Title: Mmp9 (Matrix metalloproteinase-9) in Rattus norvegicus

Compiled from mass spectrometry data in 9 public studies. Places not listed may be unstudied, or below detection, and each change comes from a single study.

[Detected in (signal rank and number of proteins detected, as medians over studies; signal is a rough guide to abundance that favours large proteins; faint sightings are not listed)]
- NR8383 cells  rank 1200 of 3700 (2 studies, 870 to 1600)
- blood  rank 820 of 1400 (1 study)
- atrial cardiomyocytes  rank 2800 of 4400 (1 study)
- glomerulus  rank 3800 of 6200 (1 study)
- spinal cord  rank 4900 of 7100 (1 study)

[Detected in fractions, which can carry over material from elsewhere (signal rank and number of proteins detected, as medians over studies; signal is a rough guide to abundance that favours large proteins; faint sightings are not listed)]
- NR8383 cells, culture medium  rank 29 of 450 (1 study)
- NR8383 macrophages, culture medium  rank 64 of 540 (1 study)

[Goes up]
- 3 h after oleic acid vs before treatment, in lung tissue of rats: 7.2-fold (n=3)
- 6 h after oleic acid vs before treatment, in lung tissue of rats: 6.9-fold (n=3)
- iE-DAP (24 h) vs untreated, in rat alveolar macrophage NR8383 cells: 5.7-fold (n=4)

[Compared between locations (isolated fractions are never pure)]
- defect callus with scaffold vs contralateral bone, non-diabetic rats, 21 days, in femoral bone tissue of rats: 2-fold lower (n=4)
- defect callus with scaffold vs contralateral bone, diabetic rats, 21 days, in femoral bone tissue of rats: 1.6-fold lower (n=4)